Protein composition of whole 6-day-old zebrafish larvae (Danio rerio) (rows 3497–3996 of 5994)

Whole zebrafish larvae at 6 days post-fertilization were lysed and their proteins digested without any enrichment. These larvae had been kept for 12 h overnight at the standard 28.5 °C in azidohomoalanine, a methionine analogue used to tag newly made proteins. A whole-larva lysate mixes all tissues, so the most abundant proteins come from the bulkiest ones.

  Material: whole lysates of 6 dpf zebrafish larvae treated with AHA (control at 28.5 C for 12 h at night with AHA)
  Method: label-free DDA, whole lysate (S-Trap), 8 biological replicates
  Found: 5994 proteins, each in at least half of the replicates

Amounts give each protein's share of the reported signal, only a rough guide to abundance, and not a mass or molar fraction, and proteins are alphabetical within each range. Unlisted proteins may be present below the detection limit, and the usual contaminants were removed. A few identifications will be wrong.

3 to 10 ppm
  A0A0G2KSS0, AMP-binding domain-containing protein
  A0A0G2KYZ5, EHN domain-containing protein
  A0A0G2L9C0, Uncharacterized protein
  A0A286YAW8, WD_REPEATS_REGION domain-containing protein
  A0A2R8Q6F5, Uncharacterized protein
  A0A2R8QAX6, Nup54 domain-containing protein
  A0A2R8QF30, Uncharacterized protein
  A0A2R8QTQ8, Uncharacterized protein
  A0A2R8RUL6, Uncharacterized protein
  aadac, Arylacetamide deacetylase
  abcb11b, ATP-binding cassette, sub-family B (MDR/TAP), member 11b
  abcb6, ATP-binding cassette, sub-family B (MDR/TAP), member 6a
  abhd10, Abhydrolase domain-containing 10, depalmitoylase a
  acsl1, Acyl-CoA synthetase long chain family member 1a
  actr10, Actin-related protein 10
  adissp
  aebp1b, Inactive carboxypeptidase-like protein X2 isoform X1
  ago2, Argonaute RISC catalytic component 2
  ahctf1, AT hook-containing transcription factor 1
  aip, Peptidylprolyl isomerase
  akap9, A kinase (PRKA) anchor protein 9
  aldh3d1, Aldehyde dehydrogenase
  alg5, Dolichyl-phosphate beta-glucosyltransferase
  alpi.2, Alkaline phosphatase
  ank2a, Ankyrin 2a, neuronal
  ankrd1b, Ankyrin repeat domain 1b (cardiac muscle)
  antxr2a, Anthrax toxin receptor
  anx2b, Annexin
  ap2, AP-2 transcription factor
  arfgap1, ADP-ribosylation factor GTPase-activating protein 1
  arfgef1, ADP-ribosylation factor guanine nucleotide-exchange factor 1 (brefeldin A-inhibited)
  arhgef9a, Cdc42 guanine nucleotide exchange factor (GEF) 9a
  arl9, ADP-ribosylation factor-like 9
  arpc1a, Actin-related protein 2/3 complex subunit
  arpc5l, Actin-related protein 2/3 complex subunit 5
  aspscr1, ASPSCR1 tether for SLC2A4, UBX domain-containing
  atp2b3, Calcium-transporting ATPase
  baf57, SWI/SNF-related, matrix-associated, actin-dependent regulator of chromatin, subfamily e, member 1
  baz1b, Tyrosine-protein kinase BAZ1B
  bcat1, Branched-chain-amino-acid aminotransferase
  bgn, Biglycan
  bola1, BolA family member 1
  btbd17b, BTB (POZ) domain-containing 17b
  c3b.1, Complement component c3b, tandem duplicate 1
  ca5, Carbonic anhydrase
  CaMKP, Protein phosphatase, Mg2+/Mn2+-dependent, 1F
  capn1b, Calpain 1, (mu/I) large subunit b
  capn5a, Calpain 5a
  capn8, Calpain 8
  capsl, Calcyphosine-like a
  carmil2, CARMIL2
  cb116, Acetyl-CoA carboxylase kinase
  cb314, Leucine-rich repeat-containing 17
  cb836, Tropomyosin 2 (beta)
  ccbl1, Kynurenine aminotransferase 1
  ccdc6, Ccdc6a protein
  ccny, Cyclin Y
  cd2bp2, CD2 (cytoplasmic tail)-binding protein 2
  cdk9, Cyclin-dependent kinase 9
  cdkn2aipnl, CDKN2A-interacting protein N-terminal-like
  chadlb, Chondroadherin-like b
  chchd3b, Coiled-coil-helix-coiled-coil-helix domain-containing 3b
  chmp1a, Charged multivesicular body protein 1a
  chmp2a, Bc2 protein
  chmp5, Charged multivesicular body protein 5
  chrna1, Acetylcholine receptor subunit alpha
  CHUNP6885, MHC class I region proline-rich protein CAT53
  chunp6913, RNA helicase
  ciao1, Probable cytosolic iron-sulfur protein assembly protein ciao1
  cirh1a, Cirrhosis, autosomal recessive 1A (Cirhin)
  clptm1, Cleft lip and palate transmembrane protein 1 homolog
  cmlc1, Cardiac myosin light chain-1
  cnot11, CCR4-NOT transcription complex subunit 11
  cnot6, Poly(A)-specific ribonuclease
  colq, Collagen-like tail subunit (single strand of homotrimer) of asymmetric acetylcholinesterase
  cops8, COP9 signalosome complex subunit 8
  coq8b, Atypical kinase COQ8B, mitochondrial
  coro2ba, Coronin
  cp, Ceruloplasmin
  cplx2a, Complexin 2
  cpox, Coproporphyrinogen oxidase
  cpsf6, Cleavage and polyadenylation specificity factor subunit 6
  crip2l, Cysteine-rich protein 2-like
  crygem2-7, Crystallin gamma EM2-7
  csrp1, Cysteine and glycine-rich protein 1
  cst3, Cystatin C (amyloid angiopathy and cerebral hemorrhage)
  cthrc1a, Collagen triple helix repeat-containing 1a
  ctsh, Cathepsin H
  Cul1, Cullin 1a
  cwc27, Spliceosome-associated protein CWC27 homolog
  cyp27a1.1, Cytochrome P450, family 27, subfamily A, polypeptide 7
  cyp3a65, Cytochrome P450, family 3, subfamily A, polypeptide 65
  D60, 28S ribosomal protein S31, mitochondrial
  dctn6, Dynactin subunit 6
  ddrgk1, DDRGK domain-containing protein 1
  decr2, Peroxisomal 2,4-dienoyl-CoA reductase [(3E)-enoyl-CoA-producing]
  denr, Density-regulated protein
  dhcr7, 7-dehydrocholesterol reductase
  dhdh.1, Dihydrodiol dehydrogenase (dimeric), like
  dhrs7, Dehydrogenase/reductase (SDR family) member 7
  dhx38, RNA helicase
  DKEY-34F16.3, Aminoacyl-tRNA hydrolase
  dnajc11a, DnaJ (Hsp40) homolog, subfamily C, member 11a
  dock1, Dedicator of cytokinesis 1
  dtymk, Thymidylate kinase
  ECE2, Endothelin converting enzyme 2
  eef1e1, Eukaryotic translation elongation factor 1 epsilon 1
  eif2b5, eIF-2B GDP-GTP exchange factor subunit epsilon
  eif4a2, RNA helicase
  eif4e3, Eukaryotic translation initiation factor 4E type 3
  eif4ea, Eukaryotic translation initiation factor 4ea
  emc3, ER membrane protein complex subunit 3
  emc8, ER membrane protein complex subunit 8
  emd, Emerin (Emery-Dreifuss muscular dystrophy)
  emg1, EMG1 N1-specific pseudouridine methyltransferase
  engase, Mannosyl-glycoprotein endo-beta-N-acetylglucosaminidase
  entpd3, Ectonucleoside triphosphate diphosphohydrolase 3
  ephx5, Epoxide hydrolase 5
  epn1, Epsin 1
  ERGIC-32, Endoplasmic reticulum-Golgi intermediate compartment protein 1
  exoc3, Exocyst complex component 3
  exoc5, Exocyst complex component 5
  exosc5, Exosome component 5
  exosc8, Ribosomal RNA-processing protein 43
  exosc9, Exosome complex component RRP45
  fa13h09, Mitochondrial ribosomal protein L39
  fa19c10, Mitochondrial ribosomal protein S34
  fahd1, Fumarylacetoacetate hydrolase domain-containing 1
  fam91a1, Protein FAM91A1
  fb09a11, Guanine nucleotide-binding protein subunit gamma
  fb12g11, Upstream transcription factor 2, c-fos-interacting
  fb18d03, Mannose-P-dolichol utilization defect 1 protein homolog
  fb53g01, Poly(A)-binding protein-interacting protein 1
  fc30f01, Si:dkey-67c22.2
  fc52d11, TRAF2 and NCK-interacting kinase a
  fc64f01, Serine/arginine repetitive matrix 1
  fdxr, NADPH:adrenodoxin oxidoreductase, mitochondrial
  fhla, Fhla protein
  fi15f05, Craniofacial development protein 1
  fj39e04, Copine II
  fj80c12, Endoplasmic reticulum junction formation protein lunapark
  fj99h01, Metastasis-associated 1 family, member 3
  fk65c10, Sulfhydryl oxidase
  fk82c03, Uncharacterized protein LOC559113
  fkbp1b, Peptidylprolyl isomerase
  fmnl2a, Formin-like 2a
  fntb, Protein farnesyltransferase subunit beta
  fto, Alpha-ketoglutarate-dependent dioxygenase FTO
  ftsh1, YME1-like 1b
  fut12, GDP-fucose protein O-fucosyltransferase 1
  gap43, Axonal membrane protein GAP-43
  gatad2b, GATA zinc finger domain-containing 2B
  gcsha, Glycine cleavage system H protein
  gda, Guanine deaminase
  ggt5, Gamma-glutamyltransferase 5a
  gltp, Glycolipid transfer protein
  gna14, Guanine nucleotide-binding protein (G protein), alpha 14
  gnai3, Gnai3 protein
  gnl2, Nucleolar GTP-binding protein 2
  golga2, Golgin subfamily A member 2
  gorasp2, Golgi reassembly-stacking protein 2
  gpaa1, Glycosylphosphatidylinositol anchor attachment 1
  gpc1a, Glypican-1
  gpc4, Glypican 4
  gphna, Domain E
  gpr37l1b, G protein-coupled receptor 37-like 1b
  grin1a, Glutamate receptor
  gstt2, Glutathione transferase
  gtpbp1, GTP-binding protein 1
  gys2, Glycogen [starch] synthase
  H9GY97, Uncharacterized protein
  hacd3, Very-long-chain (3R)-3-hydroxyacyl-CoA dehydratase
  HCII, Serpin peptidase inhibitor, clade D (heparin cofactor), member 1
  hdlbpb, High density lipoprotein-binding protein b
  hexa, Beta-hexosaminidase
  hhla2a.1, HERV-H LTR-associating 2a, tandem duplicate 1
  hibadha, 3-hydroxyisobutyrate dehydrogenase
  hkdc1, Hexokinase
  hm:zeh0098, Transcobalamin beta b
  hnrnpa3, Heterogeneous nuclear ribonucleoprotein A3
  hsd11b1l, Hydroxysteroid 11-beta-dehydrogenase 1-like protein
  htatsf1, HIV-1 Tat-specific factor 1
  igbp1, Immunoglobulin (CD79A)-binding protein 1
  ilvbl, 2-hydroxyacyl-CoA lyase 2
  im:6904058, Apoptosis-inducing factor mitochondria-associated 2
  im:6904863, ABR activator of RhoGEF and GTPase
  im:6905231, Mitochondrial fission 1 protein
  im:7137994, Cartilage intermediate layer protein, nucleotide pyrophosphohydrolase
  im:7138144, LPS-responsive vesicle-trafficking, beach and anchor-containing
  im:7138190, Uncharacterized protein LOC550588
  im:7138260, Neurobeachin a
  im:7138539, Gnb2 protein
  im:7158043, Carboxymethylenebutenolidase homolog
  im:7159661, CD99 molecule
  inpp4a, Phosphatidylinositol-3,4-bisphosphate 4-phosphatase
  itgb1, Integrin beta
  itgb3a, Integrin beta
  itih3b.1, Inter-alpha-trypsin inhibitor heavy chain 3b
  jac1, Jacalin 1
  jam3b, Junctional adhesion molecule 3B
  kank2, KN motif and ankyrin repeat domain-containing protein 2
  kctd8, Potassium channel tetramerization domain-containing 8
  kdm3b, Lysine (K)-specific demethylase 3B
  kdsr, 3-dehydrosphinganine reductase
  kif5ba, Kinesin-like protein
  klc4, Kinesin light chain
  krr1, KRR-R motif-containing protein 1
  lactb, Lactamase, beta
  lage3, L antigen family member 3
  lamtor1, Late endosomal/lysosomal adaptor and MAPK and MTOR activator 1
  lcmt1, Leucine carboxyl methyltransferase 1
  ldb1a, LIM domain-binding protein 1-A
  ldhd, Probable D-lactate dehydrogenase, mitochondrial
  lgi1b, Leucine-rich, glioma inactivated 1b
  LOC100333227, Carnitine O-palmitoyltransferase
  LOC103910030, Uncharacterized protein
  LOC107578433, Huntingtin-interacting protein K
  LOC107703427, Protein BUD31 homolog
  LOC107720009, Tubulin gamma chain
  LOC108179059, ATPase H+-transporting V1 subunit E1a
  LOC113113906, Thymosin beta
  LOC556989, Uncharacterized protein
  LOC572703, EGF-containing fibulin extracellular matrix protein 2b
  lov, Leftover
  lratb.1, Si:ch73-132f6.5
  lrrc47, Leucine-rich repeat-containing 47
  lsm12a, Protein LSM12 homolog A
  LSM5, U6 snRNA-associated Sm-like protein LSm5
  macrod2, Mono-ADP ribosylhydrolase 2
  magt1, Dolichyl-diphosphooligosaccharide--protein glycosyltransferase subunit MAGT1
  map1sa, Microtubule-associated protein 1Sa
  map6a, Microtubule-associated protein 6a
  mcamb, Melanoma cell adhesion molecule b
  mmgt1, ER membrane protein complex subunit 5
  mms19, MMS19 nucleotide excision repair protein
  mpp2b, Membrane protein, palmitoylated 2b (MAGUK p55 subfamily member 2)
  mrpl18, Mitochondrial ribosomal protein L18
  mrpl23, Large ribosomal subunit protein uL23m
  mrpl4, Large ribosomal subunit protein uL4m
  mrps11, Mitochondrial ribosomal protein S11
  mrps27, Mitochondrial ribosomal protein S27
  mrps7, 28S ribosomal protein S7, mitochondrial
  msi1a, Uncharacterized protein LOC503755
  mst1, Macrophage stimulating 1 (Hepatocyte growth factor-like)
  mt-cyb, Cytochrome b
  mta1, Metastasis-associated 1
  MTr1, Cap-specific mRNA (nucleoside-2'-O-)-methyltransferase 1
  mtx1a, Metaxin
  Nav1.4b, Sodium channel protein
  nelfb, Negative elongation factor complex member B
  neuc.1, Exo-alpha-sialidase
  nhlrc2, NHL repeat-containing 2
  nif3l1, NIF3-like protein 1
  nip7, 60S ribosome subunit biogenesis protein NIP7 homolog
  nol11, Nucleolar protein 11-like
  nol9, Polynucleotide 5'-hydroxyl-kinase NOL9
  nosip, Nitric oxide synthase-interacting protein
  nrbp1, Nuclear receptor-binding protein 1
  nrf1, Nuclear respiratory factor 1
  nrxn3b, Neurexin-3b
  nucb2a, Nucleobindin 2a
  nup188, Nucleoporin 188
  optn, Optineurin
  osbpl8, Oxysterol-binding protein
  otc, Ornithine carbamoyltransferase, mitochondrial
  otomp, Otolith matrix protein 1
  otpa, Orthopedia homeobox a
  OTTDARP00000001496, HECT-type E3 ubiquitin transferase
  otx1b, Homeobox protein OTX1 B
  p33monox, Putative monooxygenase p33MONOX
  palld, Palladin, cytoskeletal-associated protein
  palm1a, Paralemmin 1a
  pbrm1l, Polybromo 1,-like
  pcdh1a, Protocadherin 1a
  pcdh1b, Protocadherin 1b
  pcloa, Piccolo presynaptic cytomatrix protein a
  pcmtd1, Protein-L-isoaspartate (D-aspartate) O-methyltransferase domain-containing 1
  pcyt2, CTP:phosphoethanolamine cytidylyltransferase
  PDIP38, Polymerase (DNA-directed), delta-interacting protein 2
  pdxk, Pyridoxal kinase
  pdxp, Pyridoxal (pyridoxine, vitamin B6) phosphatase
  pi4k2a, Phosphatidylinositol 4-kinase type 2-alpha
  pkp3b, Plakophilin 3b
  pld3, Phospholipase D family, member 3
  Pmscl2, Exosome component 10
  pno1, RNA-binding protein PNO1
  popdc2, Popeye domain-containing 2
  pora, NADPH--cytochrome P450 reductase
  pou2f1b, POU domain protein
  pou3f3b, POU domain, class 3, transcription factor 3-B
  ppp1cc, Serine/threonine-protein phosphatase
  PPP1R8, Protein phosphatase 1, regulatory subunit 8b
  ppp1r9bb, Protein phosphatase 1, regulatory subunit 9Bb
  prkci, Protein kinase C iota type
  prtfdc1, Hypoxanthine phosphoribosyltransferase
  ptges3, Prostaglandin E synthase 3 (Cytosolic)
  qki2, Protein quaking-B
  rab21, Ras-related protein Rab-21
  RAB3, RAB3 GTPase-activating protein subunit 2 (non-catalytic)
  rab39b, RAB39B, member RAS oncogene family
  rab5b, RAB5B, member RAS oncogene family
  rab8bb, RAB8B, member RAS oncogene family
  rabif, RAB-interacting factor
  rapgef4b
  rasa1a, RAS p21 protein activator (GTPase-activating protein) 1a
  rbm19, RNA-binding motif protein 19
  rbm6, RNA-binding motif protein 6
  rbms2a, RNA-binding motif, single stranded-interacting protein 2a
  rcn1, Reticulocalbin 1, EF-hand calcium-binding domain
  relch, RAB11-binding protein RELCH homolog
  riox1, Ribosomal oxygenase 1
  rngtt, mRNA-capping enzyme
  rnpep, Arginyl aminopeptidase (aminopeptidase B)
  rock1, Rho-associated protein kinase
  rprd1a, Regulation of nuclear pre-mRNA domain-containing 1A
  rprd2a, Regulation of nuclear pre-mRNA domain-containing 2a
  rrp9, Ribosomal RNA-processing 9, U3 small nucleolar RNA-binding protein
  sacm1la, Phosphatidylinositol-3-phosphatase SAC1-A
  sb:cb778, DAB adaptor protein 2
  sb:cb936, Interferon-related developmental regulator 2
  scamp3, Secretory carrier-associated membrane protein
  scamp5b, Secretory carrier-associated membrane protein
  scrn2, Secernin-2
  sdf4, 45 kDa calcium-binding protein
  sdhdb, Succinate dehydrogenase [ubiquinone] cytochrome b small subunit B, mitochondrial
  sec23b, Protein transport protein SEC23
  sec23ip, SEC23-interacting protein
  selenoi, Selenoprotein I
  sfrs7, Serine and arginine-rich-splicing factor 7b
  sh3bgrl2, SH3 domain-binding glutamic acid-rich-like protein 2
  si:busm1-211o13.10, Uncharacterized protein LOC678627
  si:ch1073-464p5.5
  si:ch211-13c6.1, Non-specific serine/threonine protein kinase
  si:ch211-152p11.4, Novel protein similar to vertebrate regulator of G-protein signalling family
  si:ch211-161h7.6, Cystatin 14a, tandem duplicate 1
  si:ch211-191j22.3
  si:ch211-194d6.1, Syntaxin-binding protein 5-like
  si:ch211-199o1.2, Heat shock protein family A (Hsp70) member 1B
  si:ch211-200p22.4, Phosphatidylinositol-binding clathrin assembly protein
  si:ch211-201h21.5, Si:ch211-201h21.5
  si:ch211-215a10.5, Visinin-like protein 1
  si:ch211-217a12.1, alanine transaminase
  si:ch211-284e20.6, REST corepressor 3
  si:ch211-74m13.1, Intercellular adhesion molecule 1 isoform X2
  si:ch211-9a18.2, Tubulin beta chain
  si:ch73-111m19.2, Glutathione peroxidase
  si:ch73-9j13.2, Serine dehydratase-like
  si:dkey-165n16.1, Sulfurtransferase
  si:dkey-191g9.5, Si:dkey-191g9.5
  si:dkey-19b23.15, Si:dkey-19b23.15
  si:dkey-204f11.61, Translocase of inner mitochondrial membrane 29
  si:dkey-217m5.1, RALBP1-associated Eps domain-containing 1
  si:dkey-240h12.4, Si:dkey-240h12.4
  si:dkey-250d21.1, Si:dkey-250d21.1
  si:dkey-251i10.3, Si:dkey-251i10.3
  si:dkey-6n6.6, SIN3 homolog B, transcription regulator (Yeast)
  si:dkey-72g22.1, Cullin-associated and neddylation-dissociated 2 (putative)
  si:dkey-77n11.3, GA-binding protein transcription factor subunit beta 2b
  si:dkey-77p13.2, Nudix (nucleoside diphosphate-linked moiety X)-type motif 14
  si:dkey-82j4.2, Si:dkey-82j4.2
  si:dkey-95h12.1, Si:dkey-95h12.1
  si:rp71-57j15.4, Protein-serine/threonine kinase
  si:zfos-1897c11.1, Si:zfos-1897c11.1
  sirt5, NAD-dependent protein deacylase sirtuin-5, mitochondrial
  slc12a7a, Solute carrier family 12 member 7a
  slc16a1, Monocarboxylate transporter 1
  slc1a5, Amino acid transporter
  slc25a18, Solute carrier family 25 member 18
  slc25a23a, Solute carrier family 25 member 23a
  slc25a36a, Solute carrier family 25 member 36-A
  slc7a3, Solute carrier family 7 member 3a
  slc8a3, Solute carrier family 8 member 3
  smad2, Mothers against decapentaplegic homolog
  smyd5, Protein-lysine N-trimethyltransferase SMYD5
  snrpf, Sm protein F
  soga3, SOGA family member 3a
  sorbs1, Sorbin and SH3 domain-containing 1
  spag7, Sperm-associated antigen 7 homolog
  spina, Spindlin a
  srgap3, SLIT-ROBO Rho GTPase-activating protein 3
  stau1, Staufen double-stranded RNA-binding protein 1
  strbp, Spermatid perinuclear RNA-binding protein
  strn4, Striatin, calmodulin-binding protein 4
  stx12l, Syntaxin 12,-like
  sult1c3, Sulfotransferase
  sumo2, Small ubiquitin-related modifier 2
  surf1, SURF1-like protein
  syngr3b, Synaptogyrin
  synpo2b, Synaptopodin 2b
  synpo2la, Synaptopodin 2-like a
  syt7a, Synaptotagmin VIIa
  tagln3b, Transgelin
  tanc2a, Tetratricopeptide repeat, ankyrin repeat and coiled-coil-containing 2a
  taok2b, TAO kinase 2b
  tcaf, TRPM8 channel-associated factor homolog
  tdh2, L-threonine dehydrogenase 2
  tecrb, Trans-2,3-enoyl-CoA reductase b
  thap11, THAP domain-containing protein 11
  timm50, Mitochondrial import inner membrane translocase subunit TIM50
  timm9, Mitochondrial import inner membrane translocase subunit Tim9
  tlcd4b, TLC domain-containing protein 4-B
  tm9sf3, Transmembrane 9 superfamily member
  tmed4, Transmembrane p24-trafficking protein 4
  tmem11, Transmembrane protein 11, mitochondrial
  tmem161a, Transmembrane protein 161A
  tmem182a, Transmembrane protein 182
  tmem49, Vacuole membrane protein 1
  tmsb5, Thymosin beta
  tnni1b, Troponin I type 1b (skeletal, slow)
  tp53i11b, Tumor protein p53-inducible protein 11
  trappc6b, Trafficking protein particle complex subunit 6b
  trmt5, tRNA (guanine(37)-N(1))-methyltransferase
  trmt6, tRNA (adenine(58)-N(1))-methyltransferase non-catalytic subunit TRM6
  tsg101a, Tumor susceptibility 101a
  ttc7b, Tetratricopeptide repeat domain 7B
  ttyh3b, Protein tweety homolog
  tut1, Speckle targeted PIP5K1A-regulated poly(A) polymerase
  ube2ib, SUMO-conjugating enzyme UBC9-B
  ubl4a, Ubiquitin-like protein 4A
  ublcp1, Ubiquitin-like domain-containing CTD phosphatase 1
  ubr5, Ubiquitin protein ligase E3 component n-recognin 5
  ubxn7, UBX domain protein 7
  ucp4, Mitochondrial brown fat uncoupling protein 1
  ufc1, Ubiquitin-fold modifier-conjugating enzyme 1
  vrk3, VRK serine/threonine kinase 3
  waplb, WAPL cohesin release factor b
  washc5, WASH complex subunit 5
  wdr43, WD repeat domain 43
  wdr44, WD repeat-containing protein 44
  wdr76, WD repeat-containing protein 76
  wtap, Pre-mRNA-splicing regulator WTAP
  wu:fa56d05, Ddc protein
  wu:fb02c08, Testis-specific protein Y-linked
  wu:fb30g07, 26S proteasome non-ATPase regulatory subunit 9
  wu:fb83e08, TAF6 RNA polymerase II, TATA box-binding protein (TBP)-associated factor
  wu:fb94h05, Acyltransferase
  wu:fb98h11, Pseudouridine synthase 1
  wu:fc16g09, AT-rich interactive domain 3B (BRIGHT-like)
  wu:fc23b09, Golgin A7
  wu:fc34a11, Trafficking protein particle complex subunit 5
  wu:fc48b04, T-complex 11, testis-specific-like 2
  wu:fc96g04, rRNA adenine N(6)-methyltransferase
  wu:fe48a10, Abl-interactor 1b
  wu:fe48e09, Secretory carrier-associated membrane protein
  wu:fj09f02, Aminoacyl-tRNA hydrolase
  wu:fj58b08, DnaJ (Hsp40) homolog, subfamily C, member 7
  wu:fk66c02, Latexin
  wu:fk92c07, 5'-3' exoribonuclease 1
  wu:fk96a04, Methyl-CpG-binding protein 2
  xpot, Exportin-T
  xx:tdsubc_2c12, Guanine nucleotide-binding protein subunit gamma
  zgc:100900, Hydroxysteroid (17-beta) dehydrogenase 14
  zgc:100924, Gamma-sarcoglycan
  zgc:100952, Transport and golgi organization 2 homolog (Drosophila)
  zgc:101724, Protein tyrosine phosphatase 4A2b
  zgc:103440, PEST proteolytic signal-containing nuclear protein
  zgc:103508
  zgc:103515, DNA-directed RNA polymerase subunit
  zgc:109902, Pyroglutamyl-peptidase I
  zgc:110005, Polr2j protein
  zgc:110077, Glutamine-rich 1
  zgc:110275, Calcium/calmodulin-dependent protein kinase IV
  zgc:110709, Mitochondrial ribosomal protein S25
  zgc:113267, T-complex 11 (Mouse)-like 1
  zgc:113320, Rapunzel 4
  zgc:114135, Small monomeric GTPase
  zgc:136858
  zgc:136891, Core histone macro-H2A
  zgc:136916, Junctophilin
  zgc:153956, ADP-dependent glucokinase
  zgc:158787, GRIP1-associated protein 1
  zgc:163073
  zgc:163091, OXA1L mitochondrial inner membrane protein
  zgc:171682, GlcNAc kinase
  zgc:175280
  zgc:198416, ELKS/RAB6-interacting/CAST family member 1a
  zgc:55929, Serine (Or cysteine) proteinase inhibitor, clade E (Nexin, plasminogen activator inhibitor type 1), member 2
  zgc:56480, Mitochondrial ribosomal protein L45
  zgc:63690, Hydroxyacid oxidase 2 (long chain)
  zgc:64106
  zgc:66156
  zgc:66234, Transmembrane 9 superfamily member
  zgc:73116, ADP ribosylation factor-like GTPase 3, like 2
  zgc:73351, Polymerase (DNA directed), epsilon 3 (p17 subunit)
  zgc:77221, THUMP domain-containing 1
  zgc:77244, Potassium channel tetramerization domain-containing 5a
  zgc:77551, Nucleoporin 54
  zgc:77739, UPF0462 protein C4orf33 homolog isoform b
  zgc:85873, Achalasia, adrenocortical insufficiency, alacrimia
  zgc:86740, IMP U3 small nucleolar ribonucleoprotein 4
  zgc:86924, Chromobox homolog 1b (HP1 beta homolog Drosophila)
  zgc:91915, Bis(5'-nucleosyl)-tetraphosphatase [asymmetrical]
  zgc:91995, Protein S100
  zgc:92127, UTP3 small subunit processome component
  zgc:92289, Mortality factor 4-like 1
  zgc:92465, Complement component 8, alpha polypeptide
  zgc:92514, Angiotensin-converting enzyme
  zgc:92608, Lysozyme g
  zgc:92674, Ependymin related protein 1
  znf318, Zinc finger protein 318